# Rattus norvegicus Pla2g7 Platelet-activating factor acetylhydrolase

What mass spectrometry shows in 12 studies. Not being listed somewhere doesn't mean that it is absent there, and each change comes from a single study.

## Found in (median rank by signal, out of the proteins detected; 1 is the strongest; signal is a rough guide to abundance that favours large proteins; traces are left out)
- cerebrospinal fluid; #110 of 480 (1 study)
- Sertoli cells; #790 of 4400 (1 study)
- NR8383 cells; #950 of 6000 (1 study)
- spinal cord; #1900 of 6700 (2 studies, 860 to 2900)
- spermatocytes; #2600 of 4300 (1 study)
- trigeminal ganglion; #3000 of 4800 (1 study)
- frontal cortex; #3700 of 6700 (1 study)
- heart; #3700 of 5700 (2 studies, 3100 to 4200)

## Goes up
- NHE6 knockout vs wild type, in hippocampus of young (1.5-month-old) male rats: 1.9x (n=7)
- NHE6 knockout vs wild type, in hippocampus of 8.5-month-old male rats: 2x (n=7)
- 3 h after oleic acid vs before treatment, in lung tissue of rats: 3.4x (n=3)
- 6 h after oleic acid vs before treatment, in lung tissue of rats: 2.6x (n=3)
- 24 h after oleic acid vs before treatment, in lung tissue of rats: 2.1x (n=3)

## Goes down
- Tbx18 transduction vs GFP transduction, in neonatal rat ventricular myocytes in culture: 2.7x (n=5)